== Arabidopsis thaliana Single-stranded DNA-binding protein WHY2, mitochondrial (WHY2) [Q8VYF7] ==

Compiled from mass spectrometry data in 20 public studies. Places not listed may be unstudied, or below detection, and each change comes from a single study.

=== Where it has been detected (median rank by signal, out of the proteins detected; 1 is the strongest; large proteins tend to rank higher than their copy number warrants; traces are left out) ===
• mature pollen; no. 1600 of 3700 (1 study)
• root; no. 3100 of 6600 (5 studies, 1100 to 4900)
• shoot; no. 2800 of 5200 (2 studies, 1800 to 3800)
• cell suspension culture; no. 2700 of 4800 (1 study)
• whole plant; no. 3400 of 7700 (2 studies, 3200 to 3700)
• seedling; no. 2900 of 5400 (6 studies, 1300 to 4500)
• seed; no. 4800 of 7800 (1 study)

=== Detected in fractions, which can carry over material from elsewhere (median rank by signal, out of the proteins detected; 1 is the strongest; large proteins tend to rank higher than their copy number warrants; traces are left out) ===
• inflorescence, nuclei-enriched extract; no. 940 of 3200 (1 study)

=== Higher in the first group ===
• Arabidopsis thaliana suspension cell cultures | phosphate vs phosphate-starved | 1.8-fold (n=4)
• seeds of Arabidopsis thaliana accession Col-0 | imbibed (48 h) vs freshly harvested seeds, polysomal fraction | 7.9-fold (n=3)
• seeds of Arabidopsis thaliana accession Cvi-0 | imbibed (48 h) vs after-ripened seeds, monosomal fraction | 2.3-fold (n=3)
• 12-day-old Arabidopsis thaliana seedlings | snap33-1 mutant vs wild type | 3.3-fold (n=3)
• 8-day-old dark-grown seedlings of Arabidopsis thaliana | lon1-1 mutant vs wild type Col-0 | 3.9-fold (n=3)
• Arabidopsis thaliana plants | carbon starvation vs control with carbon, in atg8 nine-gene mutant | 1.8-fold (n=4)

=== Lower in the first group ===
• Arabidopsis thaliana Col-0 plants | nitrogen starvation vs control with nitrogen | 3.1-fold (n=4)